**Proteome of human MEL202 uveal melanoma cells with the mutant SF3B1 allele degraded, DMSO control (1 to 395 of 7905)**

MEL202 is a human uveal melanoma cell line that naturally carries the R625G hotspot mutation in SF3B1, a core component of the U2 spliceosome. In this derivative, a degradable tag was knocked into the mutant allele so that the mutant protein can be removed, which makes the cells behave as SF3B1 wild type (a revertant). These cells received only the DMSO vehicle and served as the untreated reference.

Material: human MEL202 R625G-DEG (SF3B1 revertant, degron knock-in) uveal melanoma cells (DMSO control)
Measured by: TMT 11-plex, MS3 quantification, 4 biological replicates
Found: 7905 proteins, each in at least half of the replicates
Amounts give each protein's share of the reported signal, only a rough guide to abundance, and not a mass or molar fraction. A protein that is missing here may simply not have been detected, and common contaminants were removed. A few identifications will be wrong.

Neuroblast differentiation-associated protein AHNAK (AHNAK) [Q09666]: 0.62%; Heat shock protein HSP 90-beta (HSP90AB1) [P08238]: 0.57%; Vimentin (VIM) [P08670]: 0.51%; 60 kDa heat shock protein, mitochondrial (HSPD1) [P10809]: 0.46%; Actin, cytoplasmic 1 (ACTB) [P60709]: 0.37%; Spectrin alpha chain, non-erythrocytic 1 (SPTAN1) [Q13813]: 0.37%; Heat shock cognate 71 kDa protein (HSPA8) [P11142]: 0.36%; Spectrin beta chain, non-erythrocytic 1 (SPTBN1) [Q01082]: 0.34%; Myosin-9 (MYH9) [P35579]: 0.33%; Cytoplasmic dynein 1 heavy chain 1 (DYNC1H1) [Q14204]: 0.32%; Plectin (PLEC) [Q15149]: 0.32%; Elongation factor 1-alpha 1 (EEF1A1) [P68104]: 0.3%.
Prelamin-A/C (LMNA) [P02545]: 0.27%; Alpha-enolase (ENO1) [P06733]: 0.27%; DNA-dependent protein kinase catalytic subunit (PRKDC) [P78527]: 0.26%; Elongation factor 2 (EEF2) [P13639]: 0.24%; Fatty acid synthase (FASN) [P49327]: 0.23%; Filamin-A (FLNA) [P21333]: 0.22%; Nucleolin (NCL) [P19338]: 0.21%; Alpha-actinin-4 (ACTN4) [O43707]: 0.2%; Tubulin beta-4B chain (TUBB4B) [P68371]: 0.2%; Protein disulfide-isomerase (P4HB) [P07237]: 0.19%; Clathrin heavy chain 1 (CLTC) [Q00610]: 0.19%; Glyceraldehyde-3-phosphate dehydrogenase (GAPDH) [P04406]: 0.19%.
Leucine-rich PPR motif-containing protein, mitochondrial (LRPPRC) [P42704]: 0.19%; Pyruvate kinase PKM (PKM) [P14618]: 0.18%; Nucleophosmin (NPM1) [P06748]: 0.18%; Histone H2B type 1-K (H2BC12) [O60814]: 0.18%; Heat shock 70 kDa protein 1B (HSPA1B) [P0DMV9]: 0.17%; Endoplasmin (HSP90B1) [P14625]: 0.17%; Nestin (NES) [P48681]: 0.17%; Heat shock protein HSP 90-alpha (HSP90AA1) [P07900]: 0.17%; Endoplasmic reticulum chaperone BiP (HSPA5) [P11021]: 0.17%; Nucleoprotein TPR (TPR) [P12270]: 0.16%; Poly [ADP-ribose] polymerase 1 (PARP1) [P09874]: 0.16%; Heterogeneous nuclear ribonucleoproteins C1/C2 (HNRNPC) [P07910]: 0.16%.
Myosin-10 (MYH10) [P35580]: 0.15%; Stress-70 protein, mitochondrial (HSPA9) [P38646]: 0.15%; U5 small nuclear ribonucleoprotein 200 kDa helicase (SNRNP200) [O75643]: 0.15%; Tubulin alpha-1C chain (TUBA1C) [Q9BQE3]: 0.15%; Proliferation marker protein Ki-67 (MKI67) [P46013]: 0.15%; Heat shock protein 105 kDa (HSPH1) [Q92598]: 0.15%; Calreticulin (CALR) [P27797]: 0.14%; Ubiquitin-40S ribosomal protein S27a (RPS27A) [sp]: 0.14%; Talin-1 (TLN1) [Q9Y490]: 0.14%; Histone H4 (H4C1) [P62805]: 0.14%; Nucleolar RNA helicase 2 (DDX21) [Q9NR30]: 0.14%; Ras GTPase-activating-like protein IQGAP1 (IQGAP1) [P46940]: 0.14%.
Pre-mRNA-processing-splicing factor 8 (PRPF8) [Q6P2Q9]: 0.13%; Bifunctional glutamate/proline--tRNA ligase (EPRS1) [P07814]: 0.13%; 14-3-3 protein zeta/delta (YWHAZ) [P63104]: 0.13%; Filamin-C (FLNC) [Q14315]: 0.13%; Heterogeneous nuclear ribonucleoprotein U (HNRNPU) [Q00839]: 0.13%; Glutathione S-transferase P (GSTP1) [P09211]: 0.13%; ATP synthase F(1) complex subunit alpha, mitochondrial (ATP5F1A) [P25705]: 0.13%; Stalled ribosome sensor GCN1 (GCN1) [Q92616]: 0.12%; Non-selective voltage-gated ion channel VDAC1 (VDAC1) [P21796]: 0.12%; ATP-dependent RNA helicase A (DHX9) [Q08211]: 0.12%; L-lactate dehydrogenase B chain (LDHB) [P07195]: 0.12%; Microtubule-actin cross-linking factor 1, isoforms 1/2/3/4/5 (MACF1) [Q9UPN3]: 0.12%.
Moesin (MSN) [P26038]: 0.12%; Interleukin enhancer-binding factor 3 (ILF3) [Q12906]: 0.12%; Lamin-B1 (LMNB1) [P20700]: 0.11%; Cullin-associated NEDD8-dissociated protein 1 (CAND1) [Q86VP6]: 0.11%; Heterogeneous nuclear ribonucleoproteins A2/B1 (HNRNPA2B1) [P22626]: 0.11%; ATP-citrate synthase (ACLY) [P53396]: 0.11%; Protein disulfide-isomerase A4 (PDIA4) [P13667]: 0.11%; Heat shock protein beta-1 (HSPB1) [P04792]: 0.11%; Transitional endoplasmic reticulum ATPase (VCP) [P55072]: 0.11%; X-ray repair cross-complementing protein 6 (XRCC6) [P12956]: 0.11%; E3 SUMO-protein ligase RanBP2 (RANBP2) [P49792]: 0.11%; Chromodomain-helicase-DNA-binding protein 4 (CHD4) [Q14839]: 0.11%.
Protein disulfide-isomerase A3 (PDIA3) [P30101]: 0.11%; Peptidyl-prolyl cis-trans isomerase FKBP4 (FKBP4) [Q02790]: 0.11%; Transketolase (TKT) [P29401]: 0.11%; Lupus La protein (SSB) [P05455]: 0.11%; Heat shock 70 kDa protein 4 (HSPA4) [P34932]: 0.11%; DNA topoisomerase 2-beta (TOP2B) [Q02880]: 0.11%; Peptidyl-prolyl cis-trans isomerase A (PPIA) [P62937]: 0.11%; Heterogeneous nuclear ribonucleoprotein M (HNRNPM) [P52272]: 0.1%; T-complex protein 1 subunit theta (CCT8) [P50990]: 0.1%; Heterogeneous nuclear ribonucleoprotein H (HNRNPH1) [P31943]: 0.1%; Peroxiredoxin-1 (PRDX1) [sp]: 0.1%; Stress-induced-phosphoprotein 1 (STIP1) [P31948]: 0.1%.
Large ribosomal subunit protein uL23 (RPL23A) [P62750]: 0.1%; Fructose-bisphosphate aldolase A (ALDOA) [P04075]: 0.1%; Microtubule-associated protein 4 (MAP4) [P27816]: 0.099%; X-ray repair cross-complementing protein 5 (XRCC5) [P13010]: 0.099%; Staphylococcal nuclease domain-containing protein 1 (SND1) [Q7KZF4]: 0.098%; Cofilin-1 (CFL1) [P23528]: 0.097%; Heterogeneous nuclear ribonucleoprotein K (HNRNPK) [P61978]: 0.097%; Small ribosomal subunit protein uS3 (RPS3) [P23396]: 0.097%; Phosphoglycerate kinase 1 (PGK1) [P00558]: 0.096%; 14-3-3 protein epsilon (YWHAE) [P62258]: 0.096%; Structural maintenance of chromosomes protein 1A (SMC1A) [Q14683]: 0.096%; ATP synthase F(1) complex subunit beta, mitochondrial (ATP5F1B) [P06576]: 0.093%.
Serpin H1 (SERPINH1) [P50454]: 0.093%; General transcription factor II-I (GTF2I) [P78347]: 0.092%; Ribosome-binding protein 1 (RRBP1) [Q9P2E9]: 0.092%; CD44 antigen (CD44) [P16070]: 0.092%; Elongation factor Tu, mitochondrial (TUFM) [P49411]: 0.091%; Eukaryotic translation initiation factor 3 subunit A (EIF3A) [Q14152]: 0.089%; Cytoskeleton-associated protein 5 (CKAP5) [Q14008]: 0.089%; Eukaryotic translation initiation factor 4 gamma 1 (EIF4G1) [Q04637]: 0.088%; Sodium/potassium-transporting ATPase subunit alpha-1 (ATP1A1) [P05023]: 0.087%; FACT complex subunit SPT16 (SUPT16H) [Q9Y5B9]: 0.086%; Ras GTPase-activating-like protein IQGAP2 (IQGAP2) [Q13576]: 0.086%; L-lactate dehydrogenase A chain (LDHA) [P00338]: 0.086%.
Annexin A2 (ANXA2) [P07355]: 0.086%; Sarcoplasmic/endoplasmic reticulum calcium ATPase 2 (ATP2A2) [P16615]: 0.086%; Splicing factor, proline- and glutamine-rich (SFPQ) [P23246]: 0.086%; C-1-tetrahydrofolate synthase, cytoplasmic (MTHFD1) [P11586]: 0.086%; Eukaryotic translation initiation factor 5A-1 (EIF5A) [P63241]: 0.086%; Exportin-1 (XPO1) [O14980]: 0.085%; Utrophin (UTRN) [P46939]: 0.085%; Leucine--tRNA ligase, cytoplasmic (LARS1) [Q9P2J5]: 0.084%; Large ribosomal subunit protein uL30 (RPL7) [P18124]: 0.084%; Heterogeneous nuclear ribonucleoprotein L (HNRNPL) [P14866]: 0.084%; Alanine--tRNA ligase, cytoplasmic (AARS1) [P49588]: 0.084%; Filamin-B (FLNB) [O75369]: 0.083%.
LIM domain only protein 7 (LMO7) [Q8WWI1]: 0.083%; Profilin-1 (PFN1) [P07737]: 0.082%; Dystonin (DST) [Q03001]: 0.082%; Small subunit processome component 20 homolog (UTP20) [O75691]: 0.082%; Dihydropyrimidinase-related protein 2 (DPYSL2) [Q16555]: 0.081%; Triosephosphate isomerase (TPI1) [P60174]: 0.081%; Vinculin (VCL) [P18206]: 0.081%; Nuclear mitotic apparatus protein 1 (NUMA1) [Q14980]: 0.081%; Early endosome antigen 1 (EEA1) [Q15075]: 0.08%; Transferrin receptor protein 1 (TFRC) [P02786]: 0.08%; Large ribosomal subunit protein uL10 (RPLP0) [P05388]: 0.079%; Kinectin (KTN1) [Q86UP2]: 0.079%.
Annexin A5 (ANXA5) [P08758]: 0.079%; Adenosylhomocysteinase (AHCY) [P23526]: 0.079%; Golgin subfamily A member 4 (GOLGA4) [Q13439]: 0.079%; Tyrosine--tRNA ligase, cytoplasmic (YARS1) [P54577]: 0.079%; Protein LYRIC (MTDH) [Q86UE4]: 0.078%; Threonine--tRNA ligase 1, cytoplasmic (TARS1) [P26639]: 0.078%; E3 ubiquitin-protein ligase HUWE1 (HUWE1) [Q7Z6Z7]: 0.078%; Annexin A6 (ANXA6) [P08133]: 0.078%; ADP/ATP translocase 2 (SLC25A5) [P05141]: 0.078%; Large ribosomal subunit protein uL22 (RPL17) [P18621]: 0.078%; Polyadenylate-binding protein 1 (PABPC1) [P11940]: 0.078%; Structural maintenance of chromosomes protein 3 (SMC3) [Q9UQE7]: 0.077%.
Neutral alpha-glucosidase AB (GANAB) [Q14697]: 0.077%; Vigilin (HDLBP) [Q00341]: 0.077%; Large ribosomal subunit protein uL4 (RPL4) [P36578]: 0.077%; Protein RRP5 homolog (PDCD11) [Q14690]: 0.076%; Galectin-1 (LGALS1) [P09382]: 0.076%; Small ribosomal subunit protein eS1 (RPS3A) [P61247]: 0.076%; Valine--tRNA ligase (VARS1) [P26640]: 0.076%; Calumenin (CALU) [O43852]: 0.075%; ATP-dependent RNA helicase DHX15 (DHX15) [O43143]: 0.075%; NAD(P)H dehydrogenase [quinone] 1 (NQO1) [sp]: 0.075%; Histone H1.3 (H1-3) [P16402]: 0.075%; Myb-binding protein 1A (MYBBP1A) [Q9BQG0]: 0.075%.
Nuclear migration protein nudC (NUDC) [Q9Y266]: 0.075%; Calnexin (CANX) [P27824]: 0.075%; Proliferation-associated protein 2G4 (PA2G4) [Q9UQ80]: 0.074%; Puromycin-sensitive aminopeptidase (NPEPPS) [P55786]: 0.073%; Rab GDP dissociation inhibitor beta (GDI2) [P50395]: 0.073%; SWI/SNF-related matrix-associated actin-dependent regulator of chromatin subfamily A member 5 (SMARCA5) [O60264]: 0.072%; Splicing factor 3B subunit 1 (SF3B1) [O75533]: 0.072%; Nuclear pore complex protein Nup205 (NUP205) [Q92621]: 0.072%; NAD(P) transhydrogenase, mitochondrial (NNT) [Q13423]: 0.072%; DNA topoisomerase 1 (TOP1) [P11387]: 0.072%; Ubiquitin-like modifier-activating enzyme 1 (UBA1) [P22314]: 0.071%; Nesprin-2 (SYNE2) [Q8WXH0]: 0.071%.
SERPINE1 mRNA-binding protein 1 (SERBP1) [Q8NC51]: 0.071%; Heterogeneous nuclear ribonucleoprotein R (HNRNPR) [O43390]: 0.07%; Protein PRRC2C (PRRC2C) [Q9Y520]: 0.07%; Heterogeneous nuclear ribonucleoprotein Q (SYNCRIP) [O60506]: 0.07%; T-complex protein 1 subunit gamma (CCT3) [P49368]: 0.07%; Isoleucine--tRNA ligase, cytoplasmic (IARS1) [P41252]: 0.07%; SUMO-activating enzyme subunit 2 (UBA2) [Q9UBT2]: 0.07%; Structural maintenance of chromosomes protein 4 (SMC4) [Q9NTJ3]: 0.07%; Elongation factor 1-gamma (EEF1G) [P26641]: 0.07%; Centromere protein F (CENPF) [P49454]: 0.069%; Caldesmon (CALD1) [Q05682]: 0.069%; DNA topoisomerase 2-alpha (TOP2A) [P11388]: 0.069%.
T-complex protein 1 subunit epsilon (CCT5) [P48643]: 0.069%; Golgin subfamily B member 1 (GOLGB1) [Q14789]: 0.068%; Double-stranded RNA-specific adenosine deaminase (ADAR) [P55265]: 0.067%; N-alpha-acetyltransferase 15, NatA auxiliary subunit (NAA15) [Q9BXJ9]: 0.067%; Eukaryotic translation initiation factor 5B (EIF5B) [O60841]: 0.067%; Exportin-2 (CSE1L) [P55060]: 0.067%; Heterogeneous nuclear ribonucleoprotein A1 (HNRNPA1) [P09651]: 0.067%; Structural maintenance of chromosomes flexible hinge domain-containing protein 1 (SMCHD1) [A6NHR9]: 0.067%; 6-phosphofructo-2-kinase/fructose-2,6-bisphosphatase 2 (PFKFB2) [O60825]: 0.067%; 10 kDa heat shock protein, mitochondrial (HSPE1) [P61604]: 0.066%; Large ribosomal subunit protein uL3 (RPL3) [P39023]: 0.066%; Acetyl-CoA carboxylase 1 (ACACA) [Q13085]: 0.066%.
Arginine--tRNA ligase, cytoplasmic (RARS1) [P54136]: 0.066%; Kinesin-1 heavy chain (KIF5B) [P33176]: 0.066%; Malate dehydrogenase, mitochondrial (MDH2) [P40926]: 0.066%; Structural maintenance of chromosomes protein 2 (SMC2) [O95347]: 0.066%; Sister chromatid cohesion protein PDS5 homolog B (PDS5B) [Q9NTI5]: 0.066%; Small ribosomal subunit protein RACK1 (RACK1) [P63244]: 0.066%; Matrin-3 (MATR3) [P43243]: 0.065%; 26S proteasome regulatory subunit 7 (PSMC2) [P35998]: 0.065%; Histone H3.1 (H3C1) [P68431]: 0.065%; Eukaryotic initiation factor 4A-III (EIF4A3) [P38919]: 0.065%; Eukaryotic translation initiation factor 4 gamma 2 (EIF4G2) [P78344]: 0.065%; Mitochondrial inner membrane m-AAA protease component AFG3L2 (AFG3L2) [Q9Y4W6]: 0.065%.
AP-2 complex subunit beta (AP2B1) [P63010]: 0.065%; Multifunctional protein CAD (CAD) [P27708]: 0.064%; Large ribosomal subunit protein uL1 (RPL10A) [P62906]: 0.064%; Adenylyl cyclase-associated protein 1 (CAP1) [Q01518]: 0.064%; DNA (cytosine-5)-methyltransferase 1 (DNMT1) [P26358]: 0.064%; Dolichyl-diphosphooligosaccharide--protein glycosyltransferase subunit 1 (RPN1) [P04843]: 0.064%; T-complex protein 1 subunit alpha (TCP1) [P17987]: 0.064%; ATP-dependent RNA helicase DDX18 (DDX18) [Q9NVP1]: 0.064%; Eukaryotic initiation factor 4A-I (EIF4A1) [P60842]: 0.064%; ATP-binding cassette sub-family F member 1 (ABCF1) [Q8NE71]: 0.063%; Importin subunit beta-1 (KPNB1) [Q14974]: 0.063%; HEAT repeat-containing protein 1 (HEATR1) [Q9H583]: 0.063%.
Far upstream element-binding protein 2 (KHSRP) [Q92945]: 0.063%; Large ribosomal subunit protein eL6 (RPL6) [Q02878]: 0.062%; Splicing factor 3B subunit 2 (SF3B2) [Q13435]: 0.062%; Programmed cell death 6-interacting protein (PDCD6IP) [Q8WUM4]: 0.062%; Isoleucine--tRNA ligase, mitochondrial (IARS2) [Q9NSE4]: 0.062%; Large ribosomal subunit protein uL18 (RPL5) [P46777]: 0.062%; Peptidyl-prolyl cis-trans isomerase B (PPIB) [P23284]: 0.062%; Glycogen phosphorylase, brain form (PYGB) [P11216]: 0.062%; D-3-phosphoglycerate dehydrogenase (PHGDH) [O43175]: 0.061%; Isocitrate dehydrogenase [NADP] cytoplasmic (IDH1) [O75874]: 0.061%; Probable ATP-dependent RNA helicase DDX5 (DDX5) [P17844]: 0.061%; E3 ubiquitin-protein ligase UBR4 (UBR4) [Q5T4S7]: 0.061%.
Transaldolase (TALDO1) [P37837]: 0.061%; Eukaryotic peptide chain release factor subunit 1 (ETF1) [P62495]: 0.061%; T-complex protein 1 subunit beta (CCT2) [P78371]: 0.061%; Probable ATP-dependent RNA helicase DDX17 (DDX17) [Q92841]: 0.061%; Bifunctional purine biosynthesis protein ATIC (ATIC) [P31939]: 0.061%; Protein arginine N-methyltransferase 1 (PRMT1) [Q99873]: 0.061%; Non-selective voltage-gated ion channel VDAC3 (VDAC3) [Q9Y277]: 0.061%; T-complex protein 1 subunit eta (CCT7) [Q99832]: 0.06%; Septin-7 (SEPTIN7) [Q16181]: 0.06%; Inosine-5'-monophosphate dehydrogenase 2 (IMPDH2) [P12268]: 0.059%; Histone H2A type 2-A (H2AC18) [Q6FI13]: 0.059%; Splicing factor 3B subunit 3 (SF3B3) [Q15393]: 0.059%.
RNA cytidine acetyltransferase (NAT10) [Q9H0A0]: 0.059%; Cell cycle and apoptosis regulator protein 2 (CCAR2) [Q8N163]: 0.059%; GTP-binding protein 4 (GTPBP4) [Q9BZE4]: 0.059%; DNA repair protein RAD50 (RAD50) [Q92878]: 0.059%; Small ribosomal subunit protein eS4, X isoform (RPS4X) [P62701]: 0.058%; Small ribosomal subunit protein uS5 (RPS2) [P15880]: 0.058%; Unconventional myosin-Va (MYO5A) [Q9Y4I1]: 0.058%; RNA-binding protein RO60 (RO60) [P10155]: 0.058%; Hypoxia up-regulated protein 1 (HYOU1) [Q9Y4L1]: 0.058%; Dihydrolipoyl dehydrogenase, mitochondrial (DLD) [P09622]: 0.058%; Phosphatidylethanolamine-binding protein 1 (PEBP1) [P30086]: 0.058%; Transport and Golgi organization protein 1 homolog (MIA3) [Q5JRA6]: 0.058%.
116 kDa U5 small nuclear ribonucleoprotein component (EFTUD2) [Q15029]: 0.058%; Thioredoxin-dependent peroxide reductase, mitochondrial (PRDX3) [P30048]: 0.057%; Splicing factor 3A subunit 1 (SF3A1) [Q15459]: 0.057%; Glycine--tRNA ligase (GARS1) [P41250]: 0.057%; Large ribosomal subunit protein eL8 (RPL7A) [P62424]: 0.057%; Cytoskeleton-associated protein 4 (CKAP4) [Q07065]: 0.057%; Solute carrier family 25 member 3 (SLC25A3) [Q00325]: 0.057%; 26S proteasome non-ATPase regulatory subunit 2 (PSMD2) [Q13200]: 0.057%; ATP-dependent RNA helicase DDX3X (DDX3X) [O00571]: 0.057%; CCR4-NOT transcription complex subunit 1 (CNOT1) [A5YKK6]: 0.057%; UDP-glucose:glycoprotein glucosyltransferase 1 (UGGT1) [Q9NYU2]: 0.057%; rRNA 2'-O-methyltransferase fibrillarin (FBL) [P22087]: 0.057%.
SWI/SNF-related matrix-associated actin-dependent regulator of chromatin subfamily A member 4 (SMARCA4) [P51532]: 0.057%; Small ribosomal subunit protein uS4 (RPS9) [P46781]: 0.057%; Ras GTPase-activating protein-binding protein 1 (G3BP1) [Q13283]: 0.057%; Eukaryotic translation initiation factor 3 subunit B (EIF3B) [P55884]: 0.057%; RNA-binding protein 28 (RBM28) [Q9NW13]: 0.057%; Non-POU domain-containing octamer-binding protein (NONO) [Q15233]: 0.057%; Telomere-associated protein RIF1 (RIF1) [Q5UIP0]: 0.056%; Coatomer subunit alpha (COPA) [P53621]: 0.056%; Probable ATP-dependent RNA helicase DDX46 (DDX46) [Q7L014]: 0.056%; Tropomyosin alpha-4 chain (TPM4) [P67936]: 0.056%; Nucleosome-remodeling factor subunit BPTF (BPTF) [Q12830]: 0.056%; Trifunctional enzyme subunit alpha, mitochondrial (HADHA) [P40939]: 0.056%.
Electrogenic aspartate/glutamate antiporter SLC25A13, mitochondrial (SLC25A13) [Q9UJS0]: 0.056%; Large ribosomal subunit protein eL13 (RPL13) [P26373]: 0.056%; DNA replication licensing factor MCM3 (MCM3) [P25205]: 0.056%; Bifunctional phosphoribosylaminoimidazole carboxylase/phosphoribosylaminoimidazole succinocarboxamide synthetase (PAICS) [P22234]: 0.056%; Exportin-5 (XPO5) [Q9HAV4]: 0.056%; T-complex protein 1 subunit delta (CCT4) [P50991]: 0.056%; Protein diaphanous homolog 1 (DIAPH1) [O60610]: 0.055%; Nuclear autoantigenic sperm protein (NASP) [P49321]: 0.055%; GTP-binding nuclear protein Ran (RAN) [P62826]: 0.055%; MICOS complex subunit MIC60 (IMMT) [Q16891]: 0.055%; Coatomer subunit beta (COPB1) [P53618]: 0.055%; Dynamin-like GTPase OPA1, mitochondrial (OPA1) [O60313]: 0.055%.
Aspartate--tRNA ligase, cytoplasmic (DARS1) [P14868]: 0.055%; Eukaryotic translation initiation factor 3 subunit L (EIF3L) [Q9Y262]: 0.055%; Unconventional myosin-Ib (MYO1B) [O43795]: 0.054%; Phenylalanine--tRNA ligase beta subunit (FARSB) [Q9NSD9]: 0.054%; ADP-ribosylation factor 3 (ARF3) [P61204]: 0.054%; Cold shock domain-containing protein E1 (CSDE1) [O75534]: 0.054%; Unconventional myosin-Ic (MYO1C) [O00159]: 0.054%; 26S proteasome non-ATPase regulatory subunit 3 (PSMD3) [O43242]: 0.054%; High mobility group protein B1 (HMGB1) [P09429]: 0.054%; Lysine--tRNA ligase (KARS1) [Q15046]: 0.054%; CAP-Gly domain-containing linker protein 1 (CLIP1) [P30622]: 0.054%; Chromodomain-helicase-DNA-binding protein 7 (CHD7) [Q9P2D1]: 0.054%.
14-3-3 protein gamma (YWHAG) [P61981]: 0.054%; Nucleolar transcription factor 1 (UBTF) [P17480]: 0.053%; DNA-directed RNA polymerase I subunit RPA1 (POLR1A) [O95602]: 0.053%; Mitochondrial proton/calcium exchanger protein (LETM1) [O95202]: 0.053%; Plastin-3 (PLS3) [P13797]: 0.053%; Protein ELYS (AHCTF1) [Q8WYP5]: 0.053%; Nucleolar and coiled-body phosphoprotein 1 (NOLC1) [Q14978]: 0.053%; Nucleolar protein 56 (NOP56) [O00567]: 0.053%; Tyrosine-protein kinase BAZ1B (BAZ1B) [Q9UIG0]: 0.053%; E3 ubiquitin-protein ligase RNF213 (RNF213) [Q63HN8]: 0.053%; Importin-7 (IPO7) [O95373]: 0.053%; Protein SET (SET) [Q01105]: 0.052%.
Pseudouridylate synthase 7 homolog (PUS7) [Q96PZ0]: 0.052%; La-related protein 1 (LARP1) [Q6PKG0]: 0.052%; Septin-9 (SEPTIN9) [Q9UHD8]: 0.052%; Ribosomal L1 domain-containing protein 1 (RSL1D1) [O76021]: 0.052%; Small ribosomal subunit protein uS2 (RPSA) [P08865]: 0.052%; Large ribosomal subunit protein P2 (RPLP2) [P05387]: 0.052%; Transcription intermediary factor 1-beta (TRIM28) [Q13263]: 0.052%; 26S proteasome regulatory subunit 8 (PSMC5) [P62195]: 0.052%; Calcyclin-binding protein (CACYBP) [Q9HB71]: 0.052%; RuvB-like 2 (RUVBL2) [Q9Y230]: 0.052%; Serrate RNA effector molecule homolog (SRRT) [Q9BXP5]: 0.052%; Sister chromatid cohesion protein PDS5 homolog A (PDS5A) [Q29RF7]: 0.052%.
Inorganic pyrophosphatase 2, mitochondrial (PPA2) [Q9H2U2]: 0.052%; Glutamine--tRNA ligase (QARS1) [P47897]: 0.051%; ATP-binding cassette sub-family F member 2 (ABCF2) [Q9UG63]: 0.051%; Leucine-rich repeat flightless-interacting protein 1 (LRRFIP1) [Q32MZ4]: 0.051%; Citrate synthase, mitochondrial (CS) [O75390]: 0.051%; RNA cytosine C(5)-methyltransferase NSUN2 (NSUN2) [Q08J23]: 0.051%; Heat shock-related 70 kDa protein 2 (HSPA2) [P54652]: 0.051%; Elongation factor 1-delta (EEF1D) [P29692]: 0.051%; 26S proteasome non-ATPase regulatory subunit 1 (PSMD1) [Q99460]: 0.051%; Prohibitin-2 (PHB2) [Q99623]: 0.051%; Mediator of DNA damage checkpoint protein 1 (MDC1) [Q14676]: 0.051%; Ribosomal protein S6 kinase alpha-3 (RPS6KA3) [P51812]: 0.051%.
General transcription factor 3C polypeptide 1 (GTF3C1) [Q12789]: 0.051%; Actin-related protein 2/3 complex subunit 2 (ARPC2) [O15144]: 0.051%; Proliferating cell nuclear antigen (PCNA) [P12004]: 0.051%; Calmodulin-1 (CALM1) [P0DP23]: 0.05%; Probable ATP-dependent RNA helicase DDX23 (DDX23) [Q9BUQ8]: 0.05%; Serine/arginine repetitive matrix protein 2 (SRRM2) [Q9UQ35]: 0.05%; GMP synthase [glutamine-hydrolyzing] (GMPS) [P49915]: 0.05%; Thyroid hormone receptor-associated protein 3 (THRAP3) [Q9Y2W1]: 0.05%; Transportin-1 (TNPO1) [Q92973]: 0.05%; Alpha-actinin-1 (ACTN1) [P12814]: 0.05%; Asparagine--tRNA ligase, cytoplasmic (NARS1) [O43776]: 0.05%; Cation-independent mannose-6-phosphate receptor (IGF2R) [P11717]: 0.05%.
Aspartyl/asparaginyl beta-hydroxylase (ASPH) [Q12797]: 0.05%; Small ribosomal subunit protein eS6 (RPS6) [P62753]: 0.049%; Protein prune homolog 2 (PRUNE2) [Q8WUY3]: 0.049%; Histidine--tRNA ligase, cytoplasmic (HARS) [sp]: 0.049%; 26S proteasome non-ATPase regulatory subunit 11 (PSMD11) [O00231]: 0.049%; Thioredoxin domain-containing protein 5 (TXNDC5) [Q8NBS9]: 0.049%; Glucose-6-phosphate isomerase (GPI) [P06744]: 0.049%; 26S proteasome regulatory subunit 6A (PSMC3) [P17980]: 0.049%; Gem-associated protein 5 (GEMIN5) [Q8TEQ6]: 0.049%; Trifunctional enzyme subunit beta, mitochondrial (HADHB) [P55084]: 0.049%; AP-2 complex subunit alpha-1 (AP2A1) [O95782]: 0.049%; Hexokinase-1 (HK1) [P19367]: 0.049%.
Ras-related protein Rab-7a (RAB7A) [P51149]: 0.049%; 5'-3' exoribonuclease 2 (XRN2) [Q9H0D6]: 0.049%; Microtubule-associated protein 2 (MAP2) [P11137]: 0.049%; Eukaryotic translation initiation factor 3 subunit I (EIF3I) [Q13347]: 0.049%; Serine/threonine-protein phosphatase 2A 65 kDa regulatory subunit A alpha isoform (PPP2R1A) [P30153]: 0.048%; Inorganic pyrophosphatase (PPA1) [Q15181]: 0.048%; Poly(U)-binding-splicing factor PUF60 (PUF60) [Q9UHX1]: 0.048%; DNA damage-binding protein 1 (DDB1) [Q16531]: 0.048%; Dedicator of cytokinesis protein 7 (DOCK7) [Q96N67]: 0.048%; SUMO-activating enzyme subunit 1 (SAE1) [Q9UBE0]: 0.048%; Prohibitin 1 (PHB1) [P35232]: 0.048%; Ran GTPase-activating protein 1 (RANGAP1) [P46060]: 0.048%.
Myosin-14 (MYH14) [Q7Z406]: 0.047%; 28S rRNA (cytosine(4447)-C(5))-methyltransferase (NOP2) [P46087]: 0.047%; Nucleolar protein 58 (NOP58) [Q9Y2X3]: 0.047%; CD2-associated protein (CD2AP) [Q9Y5K6]: 0.047%; Phosphoglycerate mutase 1 (PGAM1) [P18669]: 0.047%; RNA-binding protein FUS (FUS) [P35637]: 0.047%; Large ribosomal subunit protein eL18 (RPL18) [Q07020]: 0.047%; Chromodomain-helicase-DNA-binding protein 1 (CHD1) [O14646]: 0.047%; Golgin subfamily A member 3 (GOLGA3) [Q08378]: 0.047%; Hsc70-interacting protein (ST13) [P50502]: 0.047%; 26S proteasome non-ATPase regulatory subunit 6 (PSMD6) [Q15008]: 0.046%; Vesicle-fusing ATPase (NSF) [P46459]: 0.046%.
5,6-dihydroxyindole-2-carboxylic acid oxidase (TYRP1) [P17643]: 0.046%; Ras-related protein Rab-2A (RAB2A) [P61019]: 0.046%; Lysine-specific demethylase 3B (KDM3B) [Q7LBC6]: 0.046%; Catenin delta-1 (CTNND1) [O60716]: 0.046%; Nicotinamide phosphoribosyltransferase (NAMPT) [P43490]: 0.046%; Transformation/transcription domain-associated protein (TRRAP) [Q9Y4A5]: 0.046%; Heat shock 70 kDa protein 4L (HSPA4L) [O95757]: 0.046%; Methionine--tRNA ligase, cytoplasmic (MARS1) [P56192]: 0.046%; Aconitate hydratase, mitochondrial (ACO2) [Q99798]: 0.046%; Amino acid transporter heavy chain SLC3A2 (SLC3A2) [P08195]: 0.046%; Nucleoside diphosphate kinase B (NME2) [P22392]: 0.046%.

The most abundant proteins are typical of a proliferating adherent cell line: chaperones, cytoskeletal proteins such as vimentin, spectrins and plectin, and translation factors. Nestin also ranks high, consistent with the neural-crest origin of melanocytes.